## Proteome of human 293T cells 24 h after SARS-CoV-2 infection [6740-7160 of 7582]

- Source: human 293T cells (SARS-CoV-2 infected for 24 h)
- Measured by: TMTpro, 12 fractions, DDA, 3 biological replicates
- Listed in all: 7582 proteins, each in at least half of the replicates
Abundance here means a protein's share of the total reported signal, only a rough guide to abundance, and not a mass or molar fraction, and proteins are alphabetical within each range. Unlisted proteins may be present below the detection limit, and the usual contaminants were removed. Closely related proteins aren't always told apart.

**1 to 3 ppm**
Gene name,Description
ABCD4,Lysosomal cobalamin transporter ABCD4
ACOX2,Peroxisomal acyl-coenzyme A oxidase 2
ADCK2,Uncharacterized aarF domain-containing protein kinase 2
AFTPH,Aftiphilin
AGO1,Protein argonaute-1
AHR,Aryl hydrocarbon receptor
AKR1B10,Aldo-keto reductase family 1 member B10
ALMS1,Centrosome-associated protein ALMS1
ANGEL1,Protein angel homolog 1
ANKRD13A,Ankyrin repeat domain-containing protein 13A
ANKRD27,Ankyrin repeat domain-containing protein 27
ANKRD49,Ankyrin repeat domain-containing protein 49
AP4E1,AP-4 complex subunit epsilon-1
APBA2,Amyloid-beta A4 precursor protein-binding family A member 2
APBA3,Amyloid-beta A4 precursor protein-binding family A member 3
APBB2,Amyloid beta precursor protein binding family B member 2
ARHGEF16,Rho guanine nucleotide exchange factor 16
ARHGEF5,Rho guanine nucleotide exchange factor 5
ARID5B,AT-rich interactive domain-containing protein 5B
ARRDC1,Arrestin domain-containing protein 1
ASAP1,"Arf-GAP with SH3 domain, ANK repeat and PH domain-containing protein 1"
ATF6B,Cyclic AMP-dependent transcription factor ATF-6 beta
ATG13,Autophagy-related protein 13
ATP13A3,Polyamine-transporting ATPase 13A3
BBS2,BBSome complex member BBS2
BLOC1S6,Biogenesis of lysosome-related organelles complex 1 subunit 6
BLTP1,Bridge-like lipid transfer protein family member 1
BRWD1,Bromodomain and WD repeat-containing protein 1
BTBD1,BTB/POZ domain-containing protein 1
BTN3A2,Butyrophilin subfamily 3 member A2
C1orf50,Uncharacterized protein C1orf50
C7orf25,UPF0415 protein C7orf25
CACNA2D2,Voltage-dependent calcium channel subunit alpha-2/delta-2
CALCOCO1,Calcium-binding and coiled-coil domain-containing protein 1
CBX6,Chromobox protein homolog 6
CCDC106,Coiled-coil domain-containing protein 106
CCDC32,Coiled-coil domain-containing protein 32
CD109,CD109 antigen
CD302,CD302 antigen
CDT1,DNA replication factor Cdt1
CEP83,Centrosomal protein of 83 kDa
CES1,Liver carboxylesterase 1
CHN1,N-chimaerin
CLCN5,H(+)/Cl(-) exchange transporter 5
CLK3,Dual specificity protein kinase CLK3
COL14A1,Collagen alpha-1(XIV) chain
COMMD7,COMM domain-containing protein 7
COX10,"Protoheme IX farnesyltransferase, mitochondrial"
CPNE8,Copine-8
CPQ,Carboxypeptidase Q
CREB3L2,Cyclic AMP-responsive element-binding protein 3-like protein 2
CRIP2,Cysteine-rich protein 2
CRTC1,CREB-regulated transcription coactivator 1
CSPP1,Centrosome and spindle pole-associated protein 1
CTBS,Di-N-acetylchitobiase
CYLD,Ubiquitin carboxyl-terminal hydrolase CYLD
CYP2S1,Cytochrome P450 2S1
DCUN1D3,DCN1-like protein 3
DES,Desmin
DESI2,Deubiquitinase DESI2
DIP2A,Disco-interacting protein 2 homolog A
DLG5,Disks large homolog 5
DLX5,Homeobox protein DLX-5
DMWD,Dystrophia myotonica WD repeat-containing protein
DNAJC14,DnaJ homolog subfamily C member 14
DOCK8,Dedicator of cytokinesis protein 8
DYNC2I2,Cytoplasmic dynein 2 intermediate chain 2
EEF1AKMT4,EEF1A lysine methyltransferase 4
EHD2,EH domain-containing protein 2
EIF1,Eukaryotic translation initiation factor 1
ENTPD6,Ectonucleoside triphosphate diphosphohydrolase 6
EPHB2,Ephrin type-B receptor 2
FAM171A2,Protein FAM171A2
FAM234B,Protein FAM234B
FAM3A,Protein FAM3A
FBXL19,F-box/LRR-repeat protein 19
FBXL4,F-box/LRR-repeat protein 4
FGF2,Fibroblast growth factor 2
FN3K,Fructosamine-3-kinase
FRMD8,FERM domain-containing protein 8
FSTL1,Follistatin-related protein 1
FUNDC1,FUN14 domain-containing protein 1
GAP43,Neuromodulin
GEN1,Flap endonuclease GEN homolog 1
GFPT2,Glutamine--fructose-6-phosphate aminotransferase [isomerizing] 2
GID4,Glucose-induced degradation protein 4 homolog
GLYCTK,Glycerate kinase
GMEB1,Glucocorticoid modulatory element-binding protein 1
GNAZ,Guanine nucleotide-binding protein G(z) subunit alpha
GPAT3,Glycerol-3-phosphate acyltransferase 3
GPATCH3,G patch domain-containing protein 3
GPN3,GPN-loop GTPase 3
GPSM1,G-protein-signaling modulator 1
GSDMD,Gasdermin-D
GSDME,Gasdermin-E
GTF3C6,General transcription factor 3C polypeptide 6
GULP1,PTB domain-containing engulfment adapter protein 1
HAAO,"3-hydroxyanthranilate 3,4-dioxygenase"
HABP4,Intracellular hyaluronan-binding protein 4
HDAC8,Histone deacetylase 8
HLA-G,"HLA class I histocompatibility antigen, alpha chain G"
HOXA5,Homeobox protein Hox-A5
HOXC10,Homeobox protein Hox-C10
HOXD13,Homeobox protein Hox-D13
HSP90AA4P,Putative heat shock protein HSP 90-alpha A4
ICE2,Little elongation complex subunit 2
IFT57,Intraflagellar transport protein 57 homolog
INAVA,Innate immunity activator protein
IRAG2,"Inositol 1,4,5-triphosphate receptor associated 2"
IRS1,Insulin receptor substrate 1
ITGB4,Integrin beta-4
KALRN,Kalirin
KBTBD7,Kelch repeat and BTB domain-containing protein 7
KCTD1,BTB/POZ domain-containing protein KCTD1
KCTD8,BTB/POZ domain-containing protein KCTD8
KDSR,3-ketodihydrosphingosine reductase
KIAA0930,Uncharacterized protein KIAA0930
KIAA1549,UPF0606 protein KIAA1549
KLHL22,Kelch-like protein 22
KPNA5,Importin subunit alpha-6
KPTN,KICSTOR complex protein kaptin
KSR1,Kinase suppressor of Ras 1
LAMA1,Laminin subunit alpha-1
LAPTM4B,Lysosomal-associated transmembrane protein 4B
LCOR,Ligand-dependent corepressor
LDLRAP1,Low density lipoprotein receptor adapter protein 1
LIAS,"Lipoyl synthase, mitochondrial"
LOX,Protein-lysine 6-oxidase
LPCAT2,Lysophosphatidylcholine acyltransferase 2
LXN,Latexin
LZTS3,Leucine zipper putative tumor suppressor 3
MAF1,Repressor of RNA polymerase III transcription MAF1 homolog
MAP2K5,Dual specificity mitogen-activated protein kinase kinase 5
MAP4K3,Mitogen-activated protein kinase kinase kinase kinase 3
MASP1,Mannan-binding lectin serine protease 1
MAST4,Microtubule-associated serine/threonine-protein kinase 4
MEAK7,MTOR-associated protein MEAK7
MED30,Mediator of RNA polymerase II transcription subunit 30
MEIS2,Homeobox protein Meis2
METTL25,Probable methyltransferase-like protein 25
MEX3D,RNA-binding protein MEX3D
MFSD4B,Sodium-dependent glucose transporter 1
MIB2,E3 ubiquitin-protein ligase MIB2
MIER3,Mesoderm induction early response protein 3
MIGA1,Mitoguardin 1
MT-ND1,NADH-ubiquinone oxidoreductase chain 1
MTMR10,Myotubularin-related protein 10
MVP,Major vault protein
MYO7A,Unconventional myosin-VIIa
MYPOP,"Myb-related transcription factor, partner of profilin"
MYSM1,Deubiquitinase MYSM1
N4BP3,NEDD4-binding protein 3
NAGS,"N-acetylglutamate synthase, mitochondrial"
NCOA7,Nuclear receptor coactivator 7
NCR3LG1,Natural cytotoxicity triggering receptor 3 ligand 1
NDUFAF6,"NADH dehydrogenase (ubiquinone) complex I, assembly factor 6"
NEIL3,Endonuclease 8-like 3
NEK4,Serine/threonine-protein kinase Nek4
NIBAN1,Protein Niban 1
NPHP3,Nephrocystin-3
NRSN2,Neurensin-2
NUAK1,NUAK family SNF1-like kinase 1
OARD1,ADP-ribose glycohydrolase OARD1
PABIR1,PPP2R1A-PPP2R2A-interacting phosphatase regulator 1
PANK3,Pantothenate kinase 3
PANX1,Pannexin-1
PCDHB5,Protocadherin beta-5
PCGF2,Polycomb group RING finger protein 2
PDE3A,"cGMP-inhibited 3',5'-cyclic phosphodiesterase 3A"
PDGFRA,Platelet-derived growth factor receptor alpha
PDLIM2,PDZ and LIM domain protein 2
PFKFB3,"6-phosphofructo-2-kinase/fructose-2,6-bisphosphatase 3"
PHLDB3,Pleckstrin homology-like domain family B member 3
PIGN,GPI ethanolamine phosphate transferase 1
PLD2,Phospholipase D2
PLPP1,Phospholipid phosphatase 1
PLPP3,Phospholipid phosphatase 3
PLXNA2,Plexin-A2
PNMA8A,Paraneoplastic antigen-like protein 8A
PNPLA2,Patatin-like phospholipase domain-containing protein 2
PNPLA8,Calcium-independent phospholipase A2-gamma
POLR2M,DNA-directed RNA polymerase II subunit GRINL1A
POMP,Proteasome maturation protein
PON1,Serum paraoxonase/arylesterase 1
PPP1R16A,Protein phosphatase 1 regulatory subunit 16A
PPP2R3C,Serine/threonine-protein phosphatase 2A regulatory subunit B'' subunit gamma
PPP2R5C,Serine/threonine-protein phosphatase 2A 56 kDa regulatory subunit gamma isoform
PPP3CC,Serine/threonine-protein phosphatase 2B catalytic subunit gamma isoform
PRDM10,PR domain zinc finger protein 10
PRIMPOL,DNA-directed primase/polymerase protein
PRKAB2,5'-AMP-activated protein kinase subunit beta-2
PRKAR1B,cAMP-dependent protein kinase type I-beta regulatory subunit
PSEN2,Presenilin-2
PXDN,Peroxidasin homolog
RAB40C,Ras-related protein Rab-40C
RALGAPA2,Ral GTPase-activating protein subunit alpha-2
RBBP8,DNA endonuclease RBBP8
RBFOX2,RNA binding protein fox-1 homolog 2
RGS12,Regulator of G-protein signaling 12
RNF34,E3 ubiquitin-protein ligase RNF34
RNF41,E3 ubiquitin-protein ligase NRDP1
ROR1,Inactive tyrosine-protein kinase transmembrane receptor ROR1
RPL3L,Ribosomal protein uL3-like
RYBP,RING1 and YY1-binding protein
S100A14,Protein S100-A14
S100A16,Protein S100-A16
SARM1,NAD(+) hydrolase SARM1
SCMH1,Polycomb protein SCMH1
SDCCAG8,Serologically defined colon cancer antigen 8
SECISBP2L,Selenocysteine insertion sequence-binding protein 2-like
SERPINA12,Serpin A12
SETD5,Histone-lysine N-methyltransferase SETD5
SETMAR,Histone-lysine N-methyltransferase SETMAR
SH3RF1,E3 ubiquitin-protein ligase SH3RF1
SHKBP1,SH3KBP1-binding protein 1
SIK2,Serine/threonine-protein kinase SIK2
SIKE1,Suppressor of IKBKE 1
SIRT6,NAD-dependent protein deacylase sirtuin-6
SLC15A4,Solute carrier family 15 member 4
SLC17A5,Sialin
SLC25A40,Mitochondrial glutathione transporter SLC25A40
SLC49A4,Solute carrier family 49 member 4
SLC7A6,Y+L amino acid transporter 2
SLC9A6,Sodium/hydrogen exchanger 6
SLF1,SMC5-SMC6 complex localization factor protein 1
SMIM7,Small integral membrane protein 7
SMIM8,Small integral membrane protein 8
SMOC1,SPARC-related modular calcium-binding protein 1
SNX19,Sorting nexin-19
SPTB,"Spectrin beta chain, erythrocytic"
ST3GAL1,"CMP-N-acetylneuraminate-beta-galactosamide-alpha-2,3-sialyltransferase 1"
ST7,Suppressor of tumorigenicity 7 protein
STEAP1,STEAP1 protein
STK25,Serine/threonine-protein kinase 25
STK38L,Serine/threonine-protein kinase 38-like
STK39,STE20/SPS1-related proline-alanine-rich protein kinase
STX2,Syntaxin-2
SUPT20H,Transcription factor SPT20 homolog
SUSD2,Sushi domain-containing protein 2
SYNJ2,Synaptojanin-2
SYT7,Synaptotagmin-7
TAF12,Transcription initiation factor TFIID subunit 12
TBC1D8B,TBC1 domain family member 8B
TBL1X,F-box-like/WD repeat-containing protein TBL1X
TCF12,Transcription factor 12
TCF7,Transcription factor 7
TCIRG1,V-type proton ATPase 116 kDa subunit a 3
TCP11L1,T-complex protein 11-like protein 1
TENT2,Poly(A) RNA polymerase GLD2
TFDP1,Transcription factor Dp-1
TFPI,Tissue factor pathway inhibitor
TMEM115,Transmembrane protein 115
TMEM164,Transmembrane protein 164
TMEM168,Transmembrane protein 168
TMEM248,Transmembrane protein 248
TNFAIP8,Tumor necrosis factor alpha-induced protein 8
TNFRSF10B,Tumor necrosis factor receptor superfamily member 10B
TNFRSF21,Tumor necrosis factor receptor superfamily member 21
TOPORS,E3 ubiquitin-protein ligase Topors
TOR2A,Torsin-2A
TRAF6,TNF receptor-associated factor 6
TRAPPC14,Trafficking protein particle complex subunit 14
TRDMT1,tRNA (cytosine(38)-C(5))-methyltransferase
TRIM14,Tripartite motif-containing protein 14
TRMT2B,tRNA (uracil-5-)-methyltransferase homolog B
TRMT44,Probable tRNA (uracil-O(2)-)-methyltransferase
TRPC4AP,Short transient receptor potential channel 4-associated protein
TTL,Tubulin--tyrosine ligase
TTLL4,Tubulin monoglutamylase TTLL4
U2AF1L4,Splicing factor U2AF 26 kDa subunit
UBE2L6,Ubiquitin/ISG15-conjugating enzyme E2 L6
UBOX5,RING finger protein 37
USP12,Ubiquitin carboxyl-terminal hydrolase 12
VPS41,Vacuolar protein sorting-associated protein 41 homolog
WDR24,GATOR2 complex protein WDR24
WDR83,WD repeat domain-containing protein 83
WDTC1,WD and tetratricopeptide repeats protein 1
WLS,Protein wntless homolog
XRCC3,DNA repair protein XRCC3
YAF2,YY1-associated factor 2
ZBED1,E3 SUMO-protein ligase ZBED1
ZDHHC14,Palmitoyltransferase ZDHHC14
ZFHX4,Zinc finger homeobox protein 4
ZFP36L1,mRNA decay activator protein ZFP36L1
ZFPM1,Zinc finger protein ZFPM1
ZKSCAN1,Zinc finger protein with KRAB and SCAN domains 1
ZNF33A,Zinc finger protein 33A
ZNF347,Zinc finger protein 347
ZNF462,Zinc finger protein 462
ZNF518A,Zinc finger protein 518A
ZNF580,Zinc finger protein 580
ZNF624,Zinc finger protein 624
ZNF652,Zinc finger protein 652
ZNF689,Zinc finger protein 689
ZNF69,Zinc finger protein 69
ZNF70,Zinc finger protein 70
ZNF770,Zinc finger protein 770

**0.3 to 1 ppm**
Symbol,Description
ADAMTS1,A disintegrin and metalloproteinase with thrombospondin motifs 1
AGMO,Alkylglycerol monooxygenase
ALG12,"Dol-P-Man:Man(7)GlcNAc(2)-PP-Dol alpha-1,6-mannosyltransferase"
ALPP,"Alkaline phosphatase, placental type"
AMD1,S-adenosylmethionine decarboxylase proenzyme
AP1M2,AP-1 complex subunit mu-2
ATP1A3,Sodium/potassium-transporting ATPase subunit alpha-3
AZI2,5-azacytidine-induced protein 2
B9D1,B9 domain-containing protein 1
BCL7B,B-cell CLL/lymphoma 7 protein family member B
BHMT2,S-methylmethionine--homocysteine S-methyltransferase BHMT2
C1orf21,Uncharacterized protein C1orf21
C1RL,Complement C1r subcomponent-like protein
CA5A,"Carbonic anhydrase 5A, mitochondrial"
CABLES1,CDK5 and ABL1 enzyme substrate 1
CCP110,Centriolar coiled-coil protein of 110 kDa
CDIN1,CDAN1-interacting nuclease 1
CENPL,Centromere protein L
CEP170B,Centrosomal protein of 170 kDa protein B
CFAP410,Cilia- and flagella-associated protein 410
CHD9,Chromodomain-helicase-DNA-binding protein 9
CHST12,Carbohydrate sulfotransferase 12
CLMN,Calmin
CLSTN3,Calsyntenin-3
CNNM2,Metal transporter CNNM2
CPAP,Centrosomal P4.1-associated protein
CREB3L3,Cyclic AMP-responsive element-binding protein 3-like protein 3
CSNK1G3,Casein kinase I isoform gamma-3
CYB5R4,Cytochrome b5 reductase 4
DCBLD2,"Discoidin, CUB and LCCL domain-containing protein 2"
DENND1A,DENN domain-containing protein 1A
DENND5B,DENN domain-containing protein 5B
DNAJC6,Auxilin
DTWD2,tRNA-uridine aminocarboxypropyltransferase 2
EDEM2,ER degradation-enhancing alpha-mannosidase-like protein 2
EFNB2,Ephrin-B2
EHBP1L1,EH domain-binding protein 1-like protein 1
ELOVL6,Very long chain fatty acid elongase 6
EZH1,Histone-lysine N-methyltransferase EZH1
FAM171A1,Protein FAM171A1
FBXW11,F-box/WD repeat-containing protein 11
FBXW9,F-box/WD repeat-containing protein 9
FKTN,Ribitol-5-phosphate transferase FKTN
FURIN,Furin
FUT11,GDP-fucose protein O-fucosyltransferase 4
HIGD1A,"HIG1 domain family member 1A, mitochondrial"
IFI35,Interferon-induced 35 kDa protein
INO80B,INO80 complex subunit B
ITPKC,Inositol-trisphosphate 3-kinase C
KBTBD11,Kelch repeat and BTB domain-containing protein 11
KHK,Ketohexokinase
KLHL20,Kelch-like protein 20
LGALS2,Galectin-2
LGALS8,Galectin-8
LRRC28,Leucine-rich repeat-containing protein 28
LTO1,Protein LTO1 homolog
MAPKAP1,Target of rapamycin complex 2 subunit MAPKAP1
MB21D2,Nucleotidyltransferase MB21D2
MBD2,Methyl-CpG-binding domain protein 2
MMAA,"Methylmalonic aciduria type A protein, mitochondrial"
MPHOSPH9,M-phase phosphoprotein 9
MTMR4,"Phosphatidylinositol-3,5-bisphosphate 3-phosphatase MTMR4"
NAB1,NGFI-A-binding protein 1
NAPRT,Nicotinate phosphoribosyltransferase
NHSL1,NHS-like protein 1
NIN,Ninein
OGDHL,"2-oxoglutarate dehydrogenase-like, mitochondrial"
OMA1,"Metalloendopeptidase OMA1, mitochondrial"
ORMDL3,ORM1-like protein 3
PATJ,InaD-like protein
PCDHB3,Protocadherin beta-3
PCGF5,Polycomb group RING finger protein 5
PELI1,E3 ubiquitin-protein ligase pellino homolog 1
PIEZO1,Piezo-type mechanosensitive ion channel component 1
PIGQ,Phosphatidylinositol N-acetylglucosaminyltransferase subunit Q
PIK3R3,Phosphatidylinositol 3-kinase regulatory subunit gamma
PKP3,Plakophilin-3
PLSCR3,Phospholipid scramblase 3
POC1A,POC1 centriolar protein homolog A
POLR1H,DNA-directed RNA polymerase I subunit RPA12
PRKCQ,Protein kinase C theta type
PROSER1,Proline and serine-rich protein 1
PRTG,Protogenin
PSMG4,Proteasome assembly chaperone 4
PTAR1,Protein prenyltransferase alpha subunit repeat-containing protein 1
PTP4A1,Protein tyrosine phosphatase type IVA 1
PTPN6,Tyrosine-protein phosphatase non-receptor type 6
RAB3IL1,Guanine nucleotide exchange factor for Rab-3A
RAB3IP,Rab-3A-interacting protein
RAD51B,DNA repair protein RAD51 homolog 2
RASA3,Ras GTPase-activating protein 3
REXO1,RNA exonuclease 1 homolog
RIPK2,Receptor-interacting serine/threonine-protein kinase 2
SDC4,Syndecan-4
SESN2,Sestrin-2
SHB,SH2 domain-containing adapter protein B
SHROOM1,Protein Shroom1
SLC25A51,Mitochondrial nicotinamide adenine dinucleotide transporter SLC25A51
SLC41A3,Solute carrier family 41 member 3
SOX13,Transcription factor SOX-13
SP2,Transcription factor Sp2
SPIRE1,Protein spire homolog 1
ST3GAL6,"Type 2 lactosamine alpha-2,3-sialyltransferase"
TBCEL,Tubulin-specific chaperone cofactor E-like protein
TCEAL3,Transcription elongation factor A protein-like 3
TEAD3,Transcriptional enhancer factor TEF-5
THUMPD2,U6 snRNA (guanine-N(2))-methyltransferase THUMPD2
TLCD1,TLC domain-containing protein 1
TMEM98,Transmembrane protein 98
TNFAIP1,BTB/POZ domain-containing adapter for CUL3-mediated RhoA degradation protein 2
TNFRSF10D,Tumor necrosis factor receptor superfamily member 10D
TNKS,Poly [ADP-ribose] polymerase tankyrase-1
TRIM3,Tripartite motif-containing protein 3
TRIM39,E3 ubiquitin-protein ligase TRIM39
TYK2,Non-receptor tyrosine-protein kinase TYK2
USP25,Ubiquitin carboxyl-terminal hydrolase 25
VPS37C,Vacuolar protein sorting-associated protein 37C
WDR25,WD repeat-containing protein 25
WHAMM,"WASP homolog-associated protein with actin, membranes and microtubules"
ZFP62,Zinc finger protein 62 homolog
ZFYVE9,Zinc finger FYVE domain-containing protein 9
ZIC2,Zinc finger protein ZIC 2
ZNF174,Zinc finger protein 174
ZNF552,Zinc finger protein 552